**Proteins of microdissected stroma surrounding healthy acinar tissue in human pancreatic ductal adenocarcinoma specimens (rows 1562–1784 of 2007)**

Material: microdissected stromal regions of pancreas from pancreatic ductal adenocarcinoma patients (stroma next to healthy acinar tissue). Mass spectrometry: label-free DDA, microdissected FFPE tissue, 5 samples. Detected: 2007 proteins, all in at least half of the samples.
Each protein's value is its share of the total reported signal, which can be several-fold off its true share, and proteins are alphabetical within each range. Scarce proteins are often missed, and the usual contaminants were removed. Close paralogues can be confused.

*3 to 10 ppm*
symbol,protein id
ABCF1,Q8NE71
ABHD11,Q8NFV4
ABHD12,Q8N2K0
ABI3BP,Q7Z7G0
ACADSB,P45954
ACOT2,P49753
ACSF3,Q4G176
ACY1,Q03154
AFG3L2,Q9Y4W6
AGR2,O95994
AHNAK2,Q8IVF2
AIMP2,Q13155
ALAD,P13716
ALDH5A1,P51649
AMY2B,P19961
ANK1,P16157
AP2A2,O94973
AP2S1,P53680
APOC3,P02656
ARF5,P84085
ARHGAP17,Q68EM7
ARHGAP18,Q8N392
ARPIN,Q7Z6K5
ATXN2L,Q8WWM7
BAG6,P46379
BCL2L2,Q92843
BCLAF1,Q9NYF8
BIN1,O00499
CACYBP,Q9HB71
CAD,P27708
CBX3,Q13185
CDV3,Q9UKY7
CFI,P05156
CFL2,Q9Y281
CLEC3B,P05452
CLINT1,Q14677
CNPY2,Q9Y2B0
COL8A1,P27658
COX7A2,P14406
CROCC,Q5TZA2
CSDE1,O75534
CSNK2A1,P68400
CST3,P01034
CTSH,P09668
CUL4B,Q13620
CYC1,P08574
DCTN3,O75935
DDX42,Q86XP3
DEK,P35659
DENR,O43583
DHRS4,Q9BTZ2
DHRS7,Q9Y394
DNAJA3,Q96EY1
DTD1,Q8TEA8
DTNA,Q9Y4J8
DYNC1LI1,Q9Y6G9
DYNC1LI2,O43237
ECHDC1,Q9NTX5
EDF1,O60869
EEA1,Q15075
EHD1,Q9H4M9
EIF1AY,O14602
EIF2AK2,P19525
EIF2S2,P20042
EIF5,P55010
ELMO1,Q92556
EML2,O95834
ENSA,O43768
ESD,P10768
ETF1,P62495
ETHE1,O95571
EVL,Q9UI08
FAH,P16930
FAHD2A,Q96GK7
FKBP1A,P62942
FLNC,Q14315
FUCA1,P04066
GAK,O14976
GART,P22102
GBE1,Q04446
GET3,O43681
GLRX,P35754
GLS,O94925
GMPS,P49915
GNA13,Q14344
GRB2,P62993
GSDME,O60443
GSTT1,P30711
H2AC18,Q6FI13
HAGH,Q16775
HAPLN3,Q96S86
HIBADH,P31937
HK3,P52790
HLA-DRB1,P01911
HNMT,P50135
HNRNPD,Q14103
HNRNPDL,O14979
HNRNPH2,P55795
HPRT1,P00492
HSPH1,Q92598
HUWE1,Q7Z6Z7
IGHG3,P01860
IMPA1,P29218
INS,P01308
IPO7,O95373
ISYNA1,Q9NPH2
ITGB2,P05107
KDELR1,P24390
KRAS,P01116
LAMC2,Q13753
LAMP2,P13473
LARP1,Q6PKG0
LGALS9,O00182
LIMS1,P48059
LSM8,O95777
MAP2K1,Q02750
MAPRE3,Q9UPY8
MAT2B,Q9NZL9
MESD,Q14696
MPST,P25325
MRPS27,Q92552
MYD88,Q99836
MZB1,Q8WU39
NDUFA13,Q9P0J0
NDUFA5,Q16718
NDUFB9,Q9Y6M9
NDUFS3,O75489
NDUFV1,P49821
NDUFV2,P19404
NENF,Q9UMX5
NIT2,Q9NQR4
NME3,Q13232
NPTN,Q9Y639
NQO2,P16083
NSFL1C,Q9UNZ2
NUBP2,Q9Y5Y2
NUP93,Q8N1F7
OPA1,O60313
PALM,O75781
PARP4,Q9UKK3
PCCB,P05166
PDLIM2,Q96JY6
PFDN5,Q99471
PFKM,P08237
PFKP,Q01813
PITRM1,Q5JRX3
PLEKHO2,Q8TD55
PLOD1,Q02809
POLR2E,P19388
PPIC,P45877
PPIH,O43447
PPP1R2,P41236
PRKAA1,Q13131
PRKG1,Q13976
PRKRA,O75569
PRPF31,Q8WWY3
PRPSAP2,O60256
PSMB9,P28065
PSMC1,P62191
PSMC6,P62333
PSMD11,O00231
PSMD8,P48556
PSMD9,O00233
PTK7,Q13308
PTPRC,P08575
PXDN,Q92626
PYCR1,P32322
RAB18,Q9NP72
RAB25,P57735
RAB35,Q15286
RAB5A,P20339
RAD50,Q92878
RALB,P11234
RDH14,Q9HBH5
RPA1,P27694
RPRD1B,Q9NQG5
RPS4Y1,P22090
SART3,Q15020
SCG2,P13521
SCGB2A1,O75556
SCGN,O76038
SCRN2,Q96FV2
SDR9C7,Q8NEX9
SEC24A,O95486
SEMG1,P04279
SERPINB9,P50453
SF3A3,Q12874
SLC25A10,Q9UBX3
SLC4A4,Q9Y6R1
SNRPB2,P08579
SNTB1,Q13884
SNX27,Q96L92
SPARC,P09486
SPATA20,Q8TB22
SPR,P35270
SPTA1,P02549
SRM,P19623
SRP72,O76094
SRPX,P78539
SRSF5,Q13243
SSR3,Q9UNL2
STXBP1,P61764
SURF4,O15260
TBXAS1,P24557
TIA1,P31483
TM9SF2,Q99805
TMEM205,Q6UW68
TOM1,O60784
TPT1,P13693
TSG101,Q99816
TSTD1,Q8NFU3
TUBB4A,P04350
U2AF2,P26368
UBQLN2,Q9UHD9
UFL1,O94874
USP14,P54578
USP7,Q93009
VPS18,Q9P253
WASF2,Q9Y6W5
XDH,P47989
XRN2,Q9H0D6
YBX3,P16989
ZRANB2,O95218